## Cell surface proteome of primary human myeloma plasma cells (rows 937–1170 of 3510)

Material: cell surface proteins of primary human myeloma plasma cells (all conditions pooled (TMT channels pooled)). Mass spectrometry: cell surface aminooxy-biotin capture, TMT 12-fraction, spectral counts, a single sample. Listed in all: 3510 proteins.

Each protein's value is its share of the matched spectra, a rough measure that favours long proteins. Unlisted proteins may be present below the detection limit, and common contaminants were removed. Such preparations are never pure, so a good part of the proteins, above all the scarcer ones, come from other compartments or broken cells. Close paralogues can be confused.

937. ZC3H15 (Zinc finger CCCH domain-containing protein 15)	0.025%, annotated in: cytoplasm and nucleus
938. GOLPH3 (Golgi phosphoprotein 3)	0.025%, annotated in: Golgi and mitochondrion
939. BIN2 (Bridging integrator 2)	0.025%, annotated in: cytoplasm and cell projection
940. SIRPA (Tyrosine-protein phosphatase non-receptor type substrate 1)	0.025%, annotated in: membrane
941. LBR (Delta(14)-sterol reductase LBR)	0.025%, annotated in: nucleus and endoplasmic reticulum
942. MICAL1 ([F-actin]-monooxygenase MICAL1)	0.025%, annotated in: cytoplasm and cytoskeleton
943. COG1 (Conserved oligomeric Golgi complex subunit 1)	0.025%, annotated in: Golgi
944. PA2G4 (Proliferation-associated protein 2G4)	0.025%, annotated in: cytoplasm and nucleus
945. CSNK1G3 (Casein kinase I isoform gamma-3)	0.025%, annotated in: cytoplasm
946. SLC27A4 (Long-chain fatty acid transport protein 4)	0.025%, annotated in: endoplasmic reticulum
947. GSPT1 (Eukaryotic peptide chain release factor GTP-binding subunit ERF3A)	0.025%
948. GBA1 (Lysosomal acid glucosylceramidase)	0.025%, annotated in: lysosome
949. DDX3X (ATP-dependent RNA helicase DDX3X)	0.025%, annotated in: cell membrane and nucleus
950. CNNM2 (Metal transporter CNNM2)	0.025%, annotated in: cell membrane
951. HIP1R (Huntingtin-interacting protein 1-related protein)	0.025%, annotated in: cytoplasm and perinuclear region
952. PRKAR1A (cAMP-dependent protein kinase type I-alpha regulatory subunit)	0.025%, annotated in: cell membrane
953. CUL3 (Cullin-3)	0.025%, annotated in: nucleus and Golgi
954. TRIP11 (Thyroid receptor-interacting protein 11)	0.025%, annotated in: Golgi and cytoplasm
955. UPF1 (Regulator of nonsense transcripts 1)	0.025%, annotated in: cytoplasm and p-body
956. ITSN2 (Intersectin-2)	0.025%, annotated in: cytoplasm
957. PKP3 (Plakophilin-3)	0.025%, annotated in: nucleus and cell junction
958. FZD6 (Frizzled-6)	0.025%, annotated in: membrane and cell membrane
959. CSDE1 (Cold shock domain-containing protein E1)	0.025%, annotated in: cytoplasm and stress granule
960. PSMC3 (26S proteasome regulatory subunit 6A)	0.025%, annotated in: cytoplasm and nucleus
961. ALDH6A1 (Methylmalonate-semialdehyde/malonate-semialdehyde dehydrogenase [acylating], mitochondrial)	0.025%, annotated in: mitochondrion
962. PDK1 ([Pyruvate dehydrogenase (acetyl-transferring)] kinase isozyme 1, mitochondrial)	0.025%, annotated in: mitochondrion
963. CORO1A (Coronin-1A)	0.025%, annotated in: cytoplasm and cytoskeleton
964. OXSR1 (Serine/threonine-protein kinase OSR1)	0.025%, annotated in: cytoplasm
965. FZD1 (Frizzled-1)	0.024%, annotated in: cell membrane
966. EIF5A (Eukaryotic translation initiation factor 5A-1)	0.024%, annotated in: cytoplasm and nucleus
967. STEAP3 (Metalloreductase STEAP3)	0.024%, annotated in: endosome membrane
968. HACD3 (Very-long-chain (3R)-3-hydroxyacyl-CoA dehydratase 3)	0.024%, annotated in: endoplasmic reticulum
969. C2 (Complement C2)	0.024%, annotated in: secreted and cell surface
970. G6PD (Glucose-6-phosphate 1-dehydrogenase)	0.024%, annotated in: cytoplasm and cytosol
971. DNM1L (Dynamin-1-like protein)	0.024%, annotated in: cytoplasm and cytosol
972. SLC22A23 (Solute carrier family 22 member 23)	0.024%, annotated in: membrane
973. IL12RB1 (Interleukin-12 receptor subunit beta-1)	0.024%, annotated in: membrane
974. SRPRB (Signal recognition particle receptor subunit beta)	0.024%, annotated in: endoplasmic reticulum
975. SLC12A9 (Solute carrier family 12 member 9)	0.024%, annotated in: cell membrane and lysosome
976. PRKACA (cAMP-dependent protein kinase catalytic subunit alpha)	0.024%, annotated in: cytoplasm and cell membrane
977. MMP9 (Matrix metalloproteinase-9)	0.024%, annotated in: secreted and extracellular space
978. PTPN11 (Tyrosine-protein phosphatase non-receptor type 11)	0.024%, annotated in: cytoplasm and nucleus
979. ACVR1 (Activin receptor type-1)	0.024%, annotated in: membrane
980. LUC7L3 (Luc7-like protein 3)	0.024%, annotated in: nucleus
981. PRDX6 (Peroxiredoxin-6)	0.024%, annotated in: cytoplasm and lysosome
982. ALDH1B1 (Aldehyde dehydrogenase X, mitochondrial)	0.024%, annotated in: mitochondrion
983. RAPGEF2 (Rap guanine nucleotide exchange factor 2)	0.024%, annotated in: cytoplasm and perinuclear region
984. PAPSS1 (Bifunctional 3'-phosphoadenosine 5'-phosphosulfate synthase 1)	0.024%
985. TIMM44 (Mitochondrial import inner membrane translocase subunit TIM44)	0.024%, annotated in: mitochondrion
986. GALNT10 (Polypeptide N-acetylgalactosaminyltransferase 10)	0.024%, annotated in: Golgi
987. SDHB (Succinate dehydrogenase [ubiquinone] iron-sulfur subunit, mitochondrial)	0.024%, annotated in: mitochondrion
988. HABP2 (Factor VII-activating protease)	0.024%, annotated in: secreted
989. IL16 (Pro-interleukin-16)	0.024%, annotated in: secreted and cytoplasm
990. LASP1 (LIM and SH3 domain protein 1)	0.024%, annotated in: cytoplasm and cell cortex
991. CD84 (SLAM family member 5)	0.024%, annotated in: cell membrane
992. ANKIB1 (Ankyrin repeat and IBR domain-containing protein 1)	0.024%
993. CHPF2 (Chondroitin sulfate glucuronyltransferase)	0.024%, annotated in: Golgi
994. RTF1 (RNA polymerase-associated protein RTF1 homolog)	0.024%, annotated in: nucleus and nucleoplasm
995. EXOC6 (Exocyst complex component 6)	0.024%, annotated in: cytoplasm and perinuclear region
996. SAFB (Scaffold attachment factor B1)	0.024%, annotated in: nucleus
997. FLOT2 (Flotillin-2)	0.024%, annotated in: cell membrane and membrane
998. OSBPL10 (Oxysterol-binding protein-related protein 10)	0.024%, annotated in: cytoplasm and cytoskeleton
999. RPS10 (Small ribosomal subunit protein eS10)	0.024%, annotated in: cytoplasm and nucleus
1000. EARS2 (Nondiscriminating glutamyl-tRNA synthetase EARS2, mitochondrial)	0.024%, annotated in: mitochondrion
1001. TRAM1 (Translocating chain-associated membrane protein 1)	0.024%, annotated in: endoplasmic reticulum
1002. LARP1 (La-related protein 1)	0.024%, annotated in: cytoplasm and cytoplasmic granule
1003. PGAP6 (Post-GPI attachment to proteins factor 6)	0.024%, annotated in: cell membrane and lysosome
1004. RUVBL1 (RuvB-like 1)	0.024%, annotated in: nucleus and nucleoplasm
1005. MAGED2 (Melanoma-associated antigen D2)	0.024%
1006. TTC7A (Tetratricopeptide repeat protein 7A)	0.024%, annotated in: cytoplasm and cell membrane
1007. ATP10D (Phospholipid-transporting ATPase VD)	0.024%, annotated in: cell membrane and endoplasmic reticulum
1008. TTC17 (Tetratricopeptide repeat protein 17)	0.024%, annotated in: cytoplasm and cell membrane
1009. PLEKHO2 (Pleckstrin homology domain-containing family O member 2)	0.024%
1010. OXR1 (Oxidation resistance protein 1)	0.024%, annotated in: mitochondrion
1011. RICTOR (Rapamycin-insensitive companion of mTOR)	0.024%, annotated in: cell membrane and endoplasmic reticulum
1012. PDCD4 (Programmed cell death protein 4)	0.024%, annotated in: nucleus and cytoplasm
1013. PPA1 (Inorganic pyrophosphatase)	0.024%, annotated in: cytoplasm
1014. PDIA5 (Protein disulfide-isomerase A5)	0.024%, annotated in: endoplasmic reticulum
1015. ITFG1 (T-cell immunomodulatory protein)	0.024%, annotated in: secreted and membrane
1016. SEC23B (Protein transport protein Sec23B)	0.024%, annotated in: cytoplasmic vesicle and copii-coated vesicle membrane
1017. CRELD2 (Protein disulfide isomerase CRELD2)	0.024%, annotated in: endoplasmic reticulum
1018. UCHL1 (Ubiquitin carboxyl-terminal hydrolase isozyme L1)	0.024%, annotated in: cytoplasm and endoplasmic reticulum
1019. RAB35 (Ras-related protein Rab-35)	0.024%, annotated in: cell membrane and membrane
1020. BTN3A2 (Butyrophilin subfamily 3 member A2)	0.024%, annotated in: cell membrane
1021. ATP6AP1 (V-type proton ATPase subunit S1)	0.024%, annotated in: endoplasmic reticulum and cytoplasmic vesicle
1022. EVL (Ena/VASP-like protein)	0.024%, annotated in: cytoplasm and cytoskeleton
1023. PLEK (Pleckstrin)	0.024%
1024. IDH3A (Isocitrate dehydrogenase [NAD] subunit alpha, mitochondrial)	0.024%, annotated in: mitochondrion
1025. STX11 (Syntaxin-11)	0.024%, annotated in: membrane and Golgi
1026. PMPCB (Mitochondrial-processing peptidase subunit beta)	0.024%, annotated in: mitochondrion
1027. AHCYL1 (S-adenosylhomocysteine hydrolase-like protein 1)	0.024%, annotated in: endoplasmic reticulum and cytoplasm
1028. RAB7A (Ras-related protein Rab-7a)	0.024%, annotated in: cytoplasmic vesicle and phagosome membrane
1029. MPZL1 (Myelin protein zero-like protein 1)	0.024%, annotated in: membrane
1030. PPA2 (Inorganic pyrophosphatase 2, mitochondrial)	0.024%, annotated in: mitochondrion
1031. RPS9 (Small ribosomal subunit protein uS4)	0.024%, annotated in: cytoplasm and nucleus
1032. VASP (Vasodilator-stimulated phosphoprotein)	0.024%, annotated in: cytoplasm and cytoskeleton
1033. ECH1 (Delta(3,5)-Delta(2,4)-dienoyl-CoA isomerase, mitochondrial)	0.024%, annotated in: mitochondrion and peroxisome
1034. IL10RB (Interleukin-10 receptor subunit beta)	0.024%, annotated in: membrane
1035. SF3B2 (Splicing factor 3B subunit 2)	0.024%, annotated in: nucleus
1036. PKN2 (Serine/threonine-protein kinase N2)	0.024%, annotated in: cytoplasm and nucleus
1037. DMD (Dystrophin)	0.024%, annotated in: cell membrane and sarcolemma
1038. NUMA1 (Nuclear mitotic apparatus protein 1)	0.024%, annotated in: nucleus and nucleoplasm
1039. HARS1 (Histidine--tRNA ligase, cytoplasmic)	0.024%, annotated in: cytoplasm
1040. HAL (Histidine ammonia-lyase)	0.024%
1041. SLC25A20 (Mitochondrial carnitine/acylcarnitine carrier protein)	0.022%, annotated in: mitochondrion
1042. U2AF2 (Splicing factor U2AF 65 kDa subunit)	0.022%, annotated in: nucleus
1043. ANTXR2 (Anthrax toxin receptor 2)	0.022%, annotated in: cell membrane and endoplasmic reticulum
1044. PRDX2 (Peroxiredoxin-2)	0.022%, annotated in: cytoplasm
1045. PSMC1 (26S proteasome regulatory subunit 4)	0.022%, annotated in: cytoplasm and nucleus
1046. SRC (Proto-oncogene tyrosine-protein kinase Src)	0.022%, annotated in: cell membrane and mitochondrion
1047. GLT8D1 (Glycosyltransferase 8 domain-containing protein 1)	0.022%, annotated in: membrane
1048. SIT1 (Signaling threshold-regulating transmembrane adapter 1)	0.022%, annotated in: cell membrane
1049. YWHAG (14-3-3 protein gamma)	0.022%, annotated in: cytoplasm and cytosol
1050. TAGLN2 (Transgelin-2)	0.022%
1051. FKBP2 (Peptidyl-prolyl cis-trans isomerase FKBP2)	0.022%, annotated in: endoplasmic reticulum
1052. ICOSLG (ICOS ligand)	0.022%, annotated in: cell membrane
1053. TOMM40 (Mitochondrial import receptor subunit TOM40 homolog)	0.022%, annotated in: mitochondrion
1054. MUC13 (Mucin-13)	0.022%, annotated in: cell membrane and apical cell membrane
1055. CD274 (Programmed cell death 1 ligand 1)	0.022%, annotated in: cell membrane and early endosome membrane
1056. CD300A (CMRF35-like molecule 8)	0.022%, annotated in: cell membrane
1057. HSD17B11 (Estradiol 17-beta-dehydrogenase 11)	0.022%, annotated in: endoplasmic reticulum and lipid droplet
1058. FLOT1 (Flotillin-1)	0.022%, annotated in: cell membrane and endosome
1059. STOML2 (Stomatin-like protein 2, mitochondrial)	0.022%, annotated in: cell membrane and mitochondrion
1060. AP2A2 (AP-2 complex subunit alpha-2)	0.022%, annotated in: cell membrane and membrane
1061. SLC6A9 (Sodium- and chloride-dependent glycine transporter 1)	0.022%, annotated in: cell membrane
1062. SRSF2 (Serine/arginine-rich splicing factor 2)	0.022%, annotated in: nucleus and nucleoplasm
1063. TMT1A (Thiol S-methyltransferase TMT1A)	0.022%, annotated in: lipid droplet and endoplasmic reticulum
1064. CD58 (Lymphocyte function-associated antigen 3)	0.022%, annotated in: cell membrane
1065. FLVCR1 (Choline/ethanolamine transporter FLVCR1)	0.022%, annotated in: cell membrane and mitochondrion
1066. RCN1 (Reticulocalbin-1)	0.022%, annotated in: endoplasmic reticulum
1067. FHL1 (Four and a half LIM domains protein 1)	0.022%, annotated in: cytoplasm and nucleus
1068. H3-3A (Histone H3.3)	0.022%, annotated in: nucleus and chromosome
1069. CSRP1 (Cysteine and glycine-rich protein 1)	0.022%, annotated in: nucleus
1070. NPM1 (Nucleophosmin)	0.022%, annotated in: nucleus and nucleolus
1071. SLC33A1 (Acetyl-coenzyme A transporter 1)	0.022%, annotated in: endoplasmic reticulum
1072. DEPTOR (DEP domain-containing mTOR-interacting protein)	0.022%, annotated in: lysosome
1073. DDX17 (Probable ATP-dependent RNA helicase DDX17)	0.022%, annotated in: nucleus and nucleolus
1074. ITPR3 (Inositol 1,4,5-trisphosphate-gated calcium channel ITPR3)	0.022%, annotated in: endoplasmic reticulum and cytoplasmic vesicle
1075. MTMR10 (Myotubularin-related protein 10)	0.022%
1076. PDS5B (Sister chromatid cohesion protein PDS5 homolog B)	0.022%, annotated in: nucleus
1077. MYO1B (Unconventional myosin-Ib)	0.022%
1078. GMDS (GDP-mannose 4,6 dehydratase)	0.022%
1079. FN1 (Fibronectin)	0.022%, annotated in: secreted and extracellular space
1080. HK1 (Hexokinase-1)	0.022%, annotated in: mitochondrion and cytoplasm
1081. SARS1 (Serine--tRNA ligase, cytoplasmic)	0.022%, annotated in: cytoplasm and nucleus
1082. PPFIA1 (Liprin-alpha-1)	0.022%, annotated in: cytoplasm and cell cortex
1083. GAPVD1 (GTPase-activating protein and VPS9 domain-containing protein 1)	0.022%, annotated in: membrane and endosome
1084. RHBDF2 (Inactive rhomboid protein 2)	0.022%, annotated in: endoplasmic reticulum and cell membrane
1085. PBXIP1 (Pre-B-cell leukemia transcription factor-interacting protein 1)	0.022%, annotated in: cytoplasm and cytoskeleton
1086. DISP1 (Protein dispatched homolog 1)	0.022%, annotated in: membrane
1087. ITCH (E3 ubiquitin-protein ligase Itchy homolog)	0.022%, annotated in: cell membrane and cytoplasm
1088. DNAJC7 (DnaJ homolog subfamily C member 7)	0.022%, annotated in: cytoplasm and nucleus
1089. VSIR (V-type immunoglobulin domain-containing suppressor of T-cell activation)	0.022%, annotated in: cell membrane
1090. SCFD1 (Sec1 family domain-containing protein 1)	0.022%, annotated in: cytoplasm and endoplasmic reticulum
1091. SRP68 (Signal recognition particle subunit SRP68)	0.022%, annotated in: cytoplasm and nucleus
1092. SRP54 (Signal recognition particle subunit SRP54)	0.022%, annotated in: nucleus and cytoplasm
1093. MFSD6 (Major facilitator superfamily domain-containing protein 6)	0.022%, annotated in: membrane
1094. TMPO (Lamina-associated polypeptide 2, isoform alpha)	0.022%, annotated in: nucleus and chromosome
1095. DARS1 (Aspartate--tRNA ligase, cytoplasmic)	0.022%, annotated in: cytoplasm and cytosol
1096. PRKAR2A (cAMP-dependent protein kinase type II-alpha regulatory subunit)	0.022%, annotated in: cytoplasm and cell membrane
1097. HEXB (Beta-hexosaminidase subunit beta)	0.022%, annotated in: lysosome and cytoplasmic vesicle
1098. MATR3 (Matrin-3)	0.022%
1099. CYRIB (CYFIP-related Rac1 interactor B)	0.022%, annotated in: membrane and mitochondrion
1100. DHX15 (ATP-dependent RNA helicase DHX15)	0.022%, annotated in: nucleus and nucleolus
1101. PSMD3 (26S proteasome non-ATPase regulatory subunit 3)	0.022%
1102. MFAP3L (Microfibrillar-associated protein 3-like)	0.022%, annotated in: cell membrane and nucleus
1103. CLPX (ATP-dependent clpX-like chaperone, mitochondrial)	0.022%, annotated in: mitochondrion
1104. TALDO1 (Transaldolase)	0.022%, annotated in: nucleus and cytoplasm
1105. HCFC1 (Host cell factor 1)	0.022%, annotated in: cytoplasm and nucleus
1106. EIF3E (Eukaryotic translation initiation factor 3 subunit E)	0.022%, annotated in: cytoplasm and nucleus
1107. PRKAA1 (5'-AMP-activated protein kinase catalytic subunit alpha-1)	0.022%, annotated in: cytoplasm and nucleus
1108. MYO6 (Unconventional myosin-VI)	0.022%, annotated in: Golgi and nucleus
1109. OS9 (Protein OS-9)	0.022%, annotated in: endoplasmic reticulum
1110. MTM1 (Myotubularin)	0.022%, annotated in: cytoplasm and cell membrane
1111. MTMR1 (Phosphatidylinositol-3-phosphate phosphatase MTMR1)	0.022%, annotated in: cell membrane and cytoplasm
1112. DDX39B (Spliceosome RNA helicase DDX39B)	0.022%, annotated in: nucleus and cytoplasm
1113. TRIM25 (E3 ubiquitin/ISG15 ligase TRIM25)	0.022%, annotated in: cytoplasm and stress granule
1114. PSMD5 (26S proteasome non-ATPase regulatory subunit 5)	0.022%
1115. CDC37 (Hsp90 co-chaperone Cdc37)	0.022%, annotated in: cytoplasm
1116. DENND2C (DENN domain-containing protein 2C)	0.022%
1117. RIPOR1 (Rho family-interacting cell polarization regulator 1)	0.022%, annotated in: cytoplasm and Golgi
1118. ABCF1 (ATP-binding cassette sub-family F member 1)	0.022%, annotated in: cytoplasm and nucleus
1119. SMPD3 (Sphingomyelin phosphodiesterase 3)	0.022%, annotated in: Golgi and cell membrane
1120. ACSS1 (Acetyl-coenzyme A synthetase 2-like, mitochondrial)	0.022%, annotated in: mitochondrion
1121. EPB41L4A (Band 4.1-like protein 4A)	0.022%, annotated in: cytoplasm and cytoskeleton
1122. NAA15 (N-alpha-acetyltransferase 15, NatA auxiliary subunit)	0.022%, annotated in: cytoplasm and nucleus
1123. DDX1 (ATP-dependent RNA helicase DDX1)	0.022%, annotated in: nucleus and cytoplasm
1124. PRDX4 (Peroxiredoxin-4)	0.022%, annotated in: cytoplasm and endoplasmic reticulum
1125. BCLAF1 (Bcl-2-associated transcription factor 1)	0.02%, annotated in: cytoplasm and nucleus
1126. CHSY3 (Chondroitin sulfate synthase 3)	0.02%, annotated in: Golgi
1127. SCAMP3 (Secretory carrier-associated membrane protein 3)	0.02%, annotated in: membrane
1128. ABCC5 (ATP-binding cassette sub-family C member 5)	0.02%, annotated in: basolateral cell membrane and Golgi
1129. GLS (Glutaminase kidney isoform, mitochondrial)	0.02%, annotated in: mitochondrion and cytoplasm
1130. SLITRK5 (SLIT and NTRK-like protein 5)	0.02%, annotated in: membrane
1131. GATD3 (Glutamine amidotransferase-like class 1 domain-containing protein 3, mitochondrial)	0.02%, annotated in: mitochondrion
1132. HDGF (Hepatoma-derived growth factor)	0.02%, annotated in: nucleus and cytoplasm
1133. PGD (6-phosphogluconate dehydrogenase, decarboxylating)	0.02%, annotated in: cytoplasm
1134. RPL8 (Large ribosomal subunit protein uL2)	0.02%, annotated in: cytoplasm
1135. DHX9 (ATP-dependent RNA helicase A)	0.02%, annotated in: nucleus and nucleoplasm
1136. SNTB1 (Beta-1-syntrophin)	0.02%, annotated in: cell membrane and sarcolemma
1137. HNRNPUL2 (Heterogeneous nuclear ribonucleoprotein U-like protein 2)	0.02%, annotated in: nucleus
1138. LRSAM1 (E3 ubiquitin-protein ligase LRSAM1)	0.02%, annotated in: cytoplasm
1139. SAMD9L (Sterile alpha motif domain-containing protein 9-like)	0.02%, annotated in: early endosome and mitochondrion
1140. CDK5 (Cyclin-dependent kinase 5)	0.02%, annotated in: cytoplasm and nucleus
1141. LRCH3 (DISP complex protein LRCH3)	0.02%, annotated in: cytoplasm
1142. CNDP2 (Cytosolic non-specific dipeptidase)	0.02%, annotated in: cytoplasm
1143. PHB2 (Prohibitin-2)	0.02%, annotated in: mitochondrion and cytoplasm
1144. SLCO5A1 (Solute carrier organic anion transporter family member 5A1)	0.02%, annotated in: cell membrane
1145. RAB18 (Ras-related protein Rab-18)	0.02%, annotated in: endoplasmic reticulum and Golgi
1146. CACNA2D2 (Voltage-dependent calcium channel subunit alpha-2/delta-2)	0.02%, annotated in: membrane
1147. MYO5A (Unconventional myosin-Va)	0.02%
1148. TNFRSF13B (Tumor necrosis factor receptor superfamily member 13B)	0.02%, annotated in: membrane
1149. ATP5PD (ATP synthase peripheral stalk subunit d, mitochondrial)	0.02%, annotated in: mitochondrion
1150. ANXA4 (Annexin A4)	0.02%, annotated in: zymogen granule membrane
1151. RPL13 (Large ribosomal subunit protein eL13)	0.02%, annotated in: cytoplasm
1152. MARCKS (Myristoylated alanine-rich C-kinase substrate)	0.02%, annotated in: cell membrane and cytoplasm
1153. CS (Citrate synthase, mitochondrial)	0.02%, annotated in: mitochondrion
1154. NCEH1 (Neutral cholesterol ester hydrolase 1)	0.02%, annotated in: cell membrane and microsome
1155. LRRC57 (Leucine-rich repeat-containing protein 57)	0.02%, annotated in: membrane
1156. SEL1L3 (Protein sel-1 homolog 3)	0.02%, annotated in: membrane
1157. SMC3 (Structural maintenance of chromosomes protein 3)	0.02%, annotated in: nucleus and chromosome
1158. ARFGAP2 (ADP-ribosylation factor GTPase-activating protein 2)	0.02%, annotated in: cytoplasm and Golgi
1159. ATP6V0A2 (V-type proton ATPase 116 kDa subunit a 2)	0.02%, annotated in: cell membrane and endosome membrane
1160. PLS3 (Plastin-3)	0.02%, annotated in: cytoplasm
1161. ATP1A3 (Sodium/potassium-transporting ATPase subunit alpha-3)	0.02%, annotated in: cell membrane
1162. TSPAN7 (Tetraspanin-7)	0.02%, annotated in: membrane
1163. FNDC3A (Fibronectin type-III domain-containing protein 3A)	0.02%, annotated in: Golgi
1164. PREB (Guanine nucleotide-exchange factor SEC12)	0.02%, annotated in: endoplasmic reticulum and nucleus
1165. SH3GL1 (Endophilin-A2)	0.02%, annotated in: cytoplasm and early endosome membrane
1166. SERBP1 (SERPINE1 mRNA-binding protein 1)	0.02%, annotated in: cytoplasm and nucleus
1167. IGSF1 (Immunoglobulin superfamily member 1)	0.02%, annotated in: membrane and secreted
1168. MICALL1 (MICAL-like protein 1)	0.02%, annotated in: recycling endosome membrane and late endosome membrane
1169. ADAM9 (Disintegrin and metalloproteinase domain-containing protein 9)	0.02%, annotated in: cell membrane and secreted
1170. FIP1L1 (Pre-mRNA 3'-end-processing factor FIP1)	0.02%, annotated in: nucleus